== Leishmania donovani 60S ribosomal protein L7a (LDBPK_070550) [E9B949] ==

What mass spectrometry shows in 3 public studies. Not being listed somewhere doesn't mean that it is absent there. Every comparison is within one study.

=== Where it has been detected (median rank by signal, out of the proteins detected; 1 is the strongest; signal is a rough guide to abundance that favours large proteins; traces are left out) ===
  cultured cells [rank 180 of 5600 (3 studies, 16 to 280)]
  axenic amastigotes [rank 380 of 2500 (1 study)]

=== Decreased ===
  24 h putrescine starvation vs putrescine-supplemented 0 h, in Leishmania donovani ornithine decarboxylase deletion (del-odc) promastigotes: 1.5x (n=3)
  48 h putrescine starvation vs putrescine-supplemented 0 h, in Leishmania donovani ornithine decarboxylase deletion (del-odc) promastigotes: 2.3x (n=3)